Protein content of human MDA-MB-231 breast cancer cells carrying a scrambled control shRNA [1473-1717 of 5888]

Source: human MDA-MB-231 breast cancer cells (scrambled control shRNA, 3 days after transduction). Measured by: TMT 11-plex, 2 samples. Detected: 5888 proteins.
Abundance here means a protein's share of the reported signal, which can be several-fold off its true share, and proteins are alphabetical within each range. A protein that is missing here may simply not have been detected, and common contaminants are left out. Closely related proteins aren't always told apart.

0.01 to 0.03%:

| gene name | accession | protein name |
| --- | --- | --- |
| AARS2 | Q5JTZ9 | Alanine--tRNA ligase, mitochondrial |
| ACAA1 | P09110 | 3-ketoacyl-CoA thiolase, peroxisomal |
| ACACA | Q13085 | Acetyl-CoA carboxylase 1 |
| ACSF2 | Q96CM8 | Medium-chain acyl-CoA ligase ACSF2, mitochondrial |
| ACY1 | Q03154 | Aminoacylase-1 |
| ADSL | P30566 | Adenylosuccinate lyase |
| AGFG1 | P52594 | Arf-GAP domain and FG repeat-containing protein 1 |
| AGRN | O00468 | Agrin |
| AHCYL1 | O43865 | S-adenosylhomocysteine hydrolase-like protein 1 |
| AK3 | Q9UIJ7 | GTP:AMP phosphotransferase AK3, mitochondrial |
| AKR7A2 | O43488 | Aflatoxin B1 aldehyde reductase member 2 |
| ALDH16A1 | Q8IZ83 | Aldehyde dehydrogenase family 16 member A1 |
| ANKFY1 | Q9P2R3 | Rabankyrin-5 |
| ANP32E | Q9BTT0 | Acidic leucine-rich nuclear phosphoprotein 32 family member E |
| AP1M1 | Q9BXS5 | AP-1 complex subunit mu-1 |
| APMAP | Q9HDC9 | Adipocyte plasma membrane-associated protein |
| APP | P05067 | Amyloid-beta precursor protein |
| APPL1 | Q9UKG1 | DCC-interacting protein 13-alpha |
| ARHGAP1 | Q07960 | Rho GTPase-activating protein 1 |
| ARHGEF12 | Q9NZN5 | Rho guanine nucleotide exchange factor 12 |
| ARHGEF7 | Q14155 | Rho guanine nucleotide exchange factor 7 |
| ARL8B | Q9NVJ2 | ADP-ribosylation factor-like protein 8B |
| ARPC4 | P59998 | Actin-related protein 2/3 complex subunit 4 |
| ASAP1 | Q9ULH1 | Arf-GAP with SH3 domain, ANK repeat and PH domain-containing protein 1 |
| ATOX1 | O00244 | Copper transport protein ATOX1 |
| ATP1B1 | P05026 | Sodium/potassium-transporting ATPase subunit beta-1 |
| ATP5F1E | P56381 | ATP synthase F(1) complex subunit epsilon, mitochondrial |
| BAG6 | P46379 | Large proline-rich protein BAG6 |
| BLVRA | P53004 | Biliverdin reductase A |
| BLVRB | P30043 | Flavin reductase (NADPH) |
| CA2 | P00918 | Carbonic anhydrase 2 |
| CALB2 | P22676 | Calretinin |
| CAMK2D | Q13557 | Calcium/calmodulin-dependent protein kinase type II subunit delta |
| CASP6 | P55212 | Caspase-6 |
| CAVIN2 | O95810 | Caveolae-associated protein 2 |
| CBR3 | O75828 | Carbonyl reductase [NADPH] 3 |
| CBX5 | P45973 | Chromobox protein homolog 5 |
| CCDC47 | Q96A33 | PAT complex subunit CCDC47 |
| CCS | O14618 | Copper chaperone for superoxide dismutase |
| CD59 | P13987 | CD59 glycoprotein |
| CDKN2AIP | Q9NXV6 | CDKN2A-interacting protein |
| CEP55 | Q53EZ4 | Centrosomal protein of 55 kDa |
| CGN | Q9P2M7 | Cingulin |
| CHAMP1 | Q96JM3 | Chromosome alignment-maintaining phosphoprotein 1 |
| CHMP1A | Q9HD42 | Charged multivesicular body protein 1a |
| CHMP5 | Q9NZZ3 | Charged multivesicular body protein 5 |
| CIAPIN1 | Q6FI81 | Anamorsin |
| CLPX | O76031 | ATP-dependent clpX-like chaperone, mitochondrial |
| CMTR1 | Q8N1G2 | Cap-specific mRNA (nucleoside-2'-O-)-methyltransferase 1 |
| COPS3 | Q9UNS2 | COP9 signalosome complex subunit 3 |
| CORO7 | P57737 | Coronin-7 |
| COX4I1 | P13073 | Cytochrome c oxidase subunit 4 isoform 1, mitochondrial |
| COX6C | P09669 | Cytochrome c oxidase subunit 6C |
| COX7A2 | P14406 | Cytochrome c oxidase subunit 7A2, mitochondrial |
| CPSF7 | Q8N684 | Cleavage and polyadenylation specificity factor subunit 7 |
| CRIP2 | P52943 | Cysteine-rich protein 2 |
| CRNKL1 | Q9BZJ0 | Crooked neck-like protein 1 |
| CRTAP | O75718 | Cartilage-associated protein |
| CTBP2 | P56545 | C-terminal-binding protein 2 |
| CTTNBP2NL | Q9P2B4 | CTTNBP2 N-terminal-like protein |
| CUL3 | Q13618 | Cullin-3 |
| DBT | P11182 | Lipoamide acyltransferase component of branched-chain alpha-keto acid dehydrogenase complex, mitochondrial |
| DCTN3 | O75935 | Dynactin subunit 3 |
| DCUN1D1 | Q96GG9 | DCN1-like protein 1 |
| DDOST | P39656 | Dolichyl-diphosphooligosaccharide--protein glycosyltransferase 48 kDa subunit |
| DERA | Q9Y315 | Deoxyribose-phosphate aldolase |
| DHFR | P00374 | Dihydrofolate reductase |
| DHPS | P49366 | Deoxyhypusine synthase |
| DHX16 | O60231 | Pre-mRNA-splicing factor ATP-dependent RNA helicase DHX16 |
| DIS3 | Q9Y2L1 | Exosome complex exonuclease RRP44 |
| DNAJC3 | Q13217 | DnaJ homolog subfamily C member 3 |
| DNMBP | Q6XZF7 | Dynamin-binding protein |
| DPYD | Q12882 | Dihydropyrimidine dehydrogenase [NADP(+)] |
| DRG1 | Q9Y295 | Developmentally-regulated GTP-binding protein 1 |
| EHBP1 | Q8NDI1 | EH domain-binding protein 1 |
| EIF2B1 | Q14232 | Translation initiation factor eIF2B subunit alpha |
| EIF2B4 | Q9UI10 | Translation initiation factor eIF2B subunit delta |
| EIF3K | Q9UBQ5 | Eukaryotic translation initiation factor 3 subunit K |
| ELAC2 | Q9BQ52 | Zinc phosphodiesterase ELAC protein 2 |
| ELP1 | O95163 | Elongator complex protein 1 |
| ENSA | O43768 | Alpha-endosulfine |
| ERC1 | Q8IUD2 | ELKS/Rab6-interacting/CAST family member 1 |
| EXOC2 | Q96KP1 | Exocyst complex component 2 |
| F3 | P13726 | Tissue factor |
| FMNL1 | O95466 | Formin-like protein 1 |
| FMR1 | Q06787 | Fragile X messenger ribonucleoprotein 1 |
| FN3KRP | Q9HA64 | Ketosamine-3-kinase |
| FNBP1L | Q5T0N5 | Formin-binding protein 1-like |
| FTH1 | P02794 | Ferritin heavy chain |
| FTSJ3 | Q8IY81 | pre-rRNA 2'-O-ribose RNA methyltransferase FTSJ3 |
| GEMIN5 | Q8TEQ6 | Gem-associated protein 5 |
| GIPC1 | O14908 | PDZ domain-containing protein GIPC1 |
| GMDS | O60547 | GDP-mannose 4,6 dehydratase |
| GMFB | P60983 | Glia maturation factor beta |
| GNG12 | Q9UBI6 | Guanine nucleotide-binding protein G(I)/G(S)/G(O) subunit gamma-12 |
| GNPDA1 | P46926 | Glucosamine-6-phosphate deaminase 1 |
| GOPC | Q9HD26 | Golgi-associated PDZ and coiled-coil motif-containing protein |
| GPX1 | P07203 | Glutathione peroxidase 1 |
| GRB2 | P62993 | Growth factor receptor-bound protein 2 |
| GTF2F1 | P35269 | General transcription factor IIF subunit 1 |
| GTPBP1 | O00178 | GTP-binding protein 1 |
| HAGH | Q16775 | Hydroxyacylglutathione hydrolase, mitochondrial |
| HBS1L | Q9Y450 | HBS1-like protein |
| HDAC2 | Q92769 | Histone deacetylase 2 |
| HINT2 | Q9BX68 | Adenosine 5'-monophosphoramidase HINT2 |
| HMGCL | P35914 | Hydroxymethylglutaryl-CoA lyase, mitochondrial |
| HTATSF1 | O43719 | 17S U2 SnRNP complex component HTATSF1 |
| IDE | P14735 | Insulin-degrading enzyme |
| IFIT5 | Q13325 | Interferon-induced protein with tetratricopeptide repeats 5 |
| IMUP | Q9GZP8 | Immortalization up-regulated protein |
| IRGQ | Q8WZA9 | Immunity-related GTPase family Q protein |
| KHDRBS3 | O75525 | KH domain-containing, RNA-binding, signal transduction-associated protein 3 |
| KIF15 | Q9NS87 | Kinesin-like protein KIF15 |
| KIF1C | O43896 | Kinesin-like protein KIF1C |
| KIF3B | O15066 | Kinesin-like protein KIF3B |
| KIFC1 | Q9BW19 | Kinesin-like protein KIFC1 |
| LAD1 | O00515 | Ladinin-1 |
| LAMB2 | P55268 | Laminin subunit beta-2 |
| LARP4 | Q71RC2 | La-related protein 4 |
| LARP7 | Q4G0J3 | La-related protein 7 |
| LRRFIP2 | Q9Y608 | Leucine-rich repeat flightless-interacting protein 2 |
| LSM7 | Q9UK45 | U6 snRNA-associated Sm-like protein LSm7 |
| LZTFL1 | Q9NQ48 | Leucine zipper transcription factor-like protein 1 |
| MARCKSL1 | P49006 | MARCKS-related protein |
| MCAM | P43121 | Cell surface glycoprotein MUC18 |
| MCCC2 | Q9HCC0 | Methylcrotonoyl-CoA carboxylase beta chain, mitochondrial |
| MCMBP | Q9BTE3 | Mini-chromosome maintenance complex-binding protein |
| MECP2 | P51608 | Methyl-CpG-binding protein 2 |
| MISP | Q8IVT2 | Mitotic interactor and substrate of PLK1 |
| MKRN2 | Q9H000 | E3 ubiquitin-protein ligase makorin-2 |
| MMP9 | P14780 | Matrix metalloproteinase-9 |
| MOGS | Q13724 | Mannosyl-oligosaccharide glucosidase |
| MPST | P25325 | 3-mercaptopyruvate sulfurtransferase |
| MRPL1 | Q9BYD6 | Large ribosomal subunit protein uL1m |
| MRPL3 | P09001 | Large ribosomal subunit protein uL3m |
| MRPL40 | Q9NQ50 | Large ribosomal subunit protein mL40 |
| MRPL46 | Q9H2W6 | Large ribosomal subunit protein mL46 |
| MRPL47 | Q9HD33 | Large ribosomal subunit protein uL29m |
| MRPS23 | Q9Y3D9 | Small ribosomal subunit protein mS23 |
| MTR | Q99707 | Methionine synthase |
| NDUFA5 | Q16718 | NADH dehydrogenase [ubiquinone] 1 alpha subcomplex subunit 5 |
| NDUFA7 | O95182 | NADH dehydrogenase [ubiquinone] 1 alpha subcomplex subunit 7 |
| NDUFB10 | O96000 | NADH dehydrogenase [ubiquinone] 1 beta subcomplex subunit 10 |
| NDUFS3 | O75489 | NADH dehydrogenase [ubiquinone] iron-sulfur protein 3, mitochondrial |
| NECTIN2 | Q92692 | Nectin-2 |
| NELFE | P18615 | Negative elongation factor E |
| NLN | Q9BYT8 | Neurolysin, mitochondrial |
| NRDC | O43847 | Nardilysin |
| NUDCD2 | Q8WVJ2 | NudC domain-containing protein 2 |
| NUP88 | Q99567 | Nuclear pore complex protein Nup88 |
| OGFR | Q9NZT2 | Opioid growth factor receptor |
| OGT | O15294 | UDP-N-acetylglucosamine--peptide N-acetylglucosaminyltransferase 110 kDa subunit |
| PAPSS1 | O43252 | Bifunctional 3'-phosphoadenosine 5'-phosphosulfate synthase 1 |
| PEA15 | Q15121 | Astrocytic phosphoprotein PEA-15 |
| PFDN5 | Q99471 | Prefoldin subunit 5 |
| PFKL | P17858 | ATP-dependent 6-phosphofructokinase, liver type |
| PGP | A6NDG6 | Glycerol-3-phosphate phosphatase |
| PHF5A | Q7RTV0 | PHD finger-like domain-containing protein 5A |
| PHF6 | Q8IWS0 | PHD finger protein 6 |
| PITPNA | Q00169 | Phosphatidylinositol transfer protein alpha isoform |
| PLCG1 | P19174 | 1-phosphatidylinositol 4,5-bisphosphate phosphodiesterase gamma-1 |
| PLPBP | O94903 | Pyridoxal phosphate homeostasis protein |
| PMVK | Q15126 | Phosphomevalonate kinase |
| POLR1E | Q9GZS1 | DNA-directed RNA polymerase I subunit RPA49 |
| PPAT | Q06203 | Amidophosphoribosyltransferase |
| PPIH | O43447 | Peptidyl-prolyl cis-trans isomerase H |
| PPM1F | P49593 | Protein phosphatase 1F |
| PPP1R7 | Q15435 | Protein phosphatase 1 regulatory subunit 7 |
| PPP2R2A | P63151 | Serine/threonine-protein phosphatase 2A 55 kDa regulatory subunit B alpha isoform |
| PPP3CA | Q08209 | Protein phosphatase 3 catalytic subunit alpha |
| PPP4R1 | Q8TF05 | Serine/threonine-protein phosphatase 4 regulatory subunit 1 |
| PRKAA1 | Q13131 | 5'-AMP-activated protein kinase catalytic subunit alpha-1 |
| PRKCD | Q05655 | Protein kinase C delta type |
| PSMD8 | P48556 | 26S proteasome non-ATPase regulatory subunit 8 |
| PTCD3 | Q96EY7 | Small ribosomal subunit protein mS39 |
| PTK2 | Q05397 | Focal adhesion kinase 1 |
| PTK7 | Q13308 | Inactive tyrosine-protein kinase 7 |
| QKI | Q96PU8 | KH domain-containing RNA-binding protein QKI |
| RABEP1 | Q15276 | Rab GTPase-binding effector protein 1 |
| RACGAP1 | Q9H0H5 | Rac GTPase-activating protein 1 |
| RALA | P11233 | Ras-related protein Ral-A |
| RBM22 | Q9NW64 | Pre-mRNA-splicing factor RBM22 |
| RBM3 | P98179 | RNA-binding protein 3 |
| RBM34 | P42696 | RNA-binding protein 34 |
| RBM8A | Q9Y5S9 | RNA-binding protein 8A |
| RECQL | P46063 | ATP-dependent DNA helicase Q1 |
| RHEB | Q15382 | GTP-binding protein Rheb |
| RMDN1 | Q96DB5 | Regulator of microtubule dynamics protein 1 |
| RNF214 | Q8ND24 | RING finger protein 214 |
| RPF2 | Q9H7B2 | Ribosome production factor 2 homolog |
| RPLP1 | P05386 | Large ribosomal subunit protein P1 |
| RPS27 | P42677 | Small ribosomal subunit protein eS27 |
| RTF2 | Q9BY42 | Replication termination factor 2 |
| S100A13 | Q99584 | Protein S100-A13 |
| SCCPDH | Q8NBX0 | Saccharopine dehydrogenase-like oxidoreductase |
| SCEL | O95171 | Sciellin |
| SEH1L | Q96EE3 | Nucleoporin SEH1 |
| SEPTIN10 | Q9P0V9 | Septin-10 |
| SF3B6 | Q9Y3B4 | Splicing factor 3B subunit 6 |
| SH3GLB1 | Q9Y371 | Endophilin-B1 |
| SHTN1 | A0MZ66 | Shootin-1 |
| SLC4A1AP | Q9BWU0 | Kanadaptin |
| SLIRP | Q9GZT3 | SRA stem-loop-interacting RNA-binding protein, mitochondrial |
| SMAP | O00193 | Small acidic protein |
| SMARCC1 | Q92922 | SWI/SNF complex subunit SMARCC1 |
| SNRNP40 | Q96DI7 | U5 small nuclear ribonucleoprotein 40 kDa protein |
| SNRPB2 | P08579 | U2 small nuclear ribonucleoprotein B'' |
| SNRPE | P62304 | Small nuclear ribonucleoprotein E |
| SNX9 | Q9Y5X1 | Sorting nexin-9 |
| SPECC1 | Q5M775 | Cytospin-B |
| SPR | P35270 | Sepiapterin reductase |
| SRP19 | P09132 | Signal recognition particle 19 kDa protein |
| SRPK1 | Q96SB4 | SRSF protein kinase 1 |
| SRSF2 | Q01130 | Serine/arginine-rich splicing factor 2 |
| STAMBP | O95630 | STAM-binding protein |
| STIM1 | Q13586 | Stromal interaction molecule 1 |
| STUB1 | Q9UNE7 | E3 ubiquitin-protein ligase CHIP |
| SYAP1 | Q96A49 | Synapse-associated protein 1 |
| TBC1D4 | O60343 | TBC1 domain family member 4 |
| TBL1XR1 | Q9BZK7 | F-box-like/WD repeat-containing protein TBL1XR1 |
| TGOLN2 | O43493 | Trans-Golgi network integral membrane protein 2 |
| TIMM8A | O60220 | Mitochondrial import inner membrane translocase subunit Tim8 A |
| TNS3 | Q68CZ2 | Tensin-3 |
| TP53I3 | Q53FA7 | Quinone oxidoreductase PIG3 |
| TRA2B | P62995 | Transformer-2 protein homolog beta |
| TRIOBP | Q9H2D6 | TRIO and F-actin-binding protein |
| TRMT10C | Q7L0Y3 | tRNA methyltransferase 10 homolog C |
| TRMT6 | Q9UJA5 | tRNA (adenine(58)-N(1))-methyltransferase non-catalytic subunit TRM6 |
| UBA3 | Q8TBC4 | NEDD8-activating enzyme E1 catalytic subunit |
| UBAP2 | Q5T6F2 | Ubiquitin-associated protein 2 |
| UBE2L3 | P68036 | Ubiquitin-conjugating enzyme E2 L3 |
| UBLCP1 | Q8WVY7 | Ubiquitin-like domain-containing CTD phosphatase 1 |
| UBTF | P17480 | Nucleolar transcription factor 1 |
| UFD1 | Q92890 | Ubiquitin recognition factor in ER-associated degradation protein 1 |
| UFL1 | O94874 | E3 UFM1-protein ligase 1 |
| USP10 | Q14694 | Ubiquitin carboxyl-terminal hydrolase 10 |
| USP15 | Q9Y4E8 | Ubiquitin carboxyl-terminal hydrolase 15 |
| VPS29 | Q9UBQ0 | Vacuolar protein sorting-associated protein 29 |
| WBP11 | Q9Y2W2 | WW domain-binding protein 11 |
| WDR12 | Q9GZL7 | Ribosome biogenesis protein WDR12 |
| WDR43 | Q15061 | WD repeat-containing protein 43 |
| WNK1 | Q9H4A3 | Serine/threonine-protein kinase WNK1 |
| YES1 | P07947 | Tyrosine-protein kinase Yes |
| ZC3H11A | O75152 | Zinc finger CCCH domain-containing protein 11A |
| ZCCHC8 | Q6NZY4 | Zinc finger CCHC domain-containing protein 8 |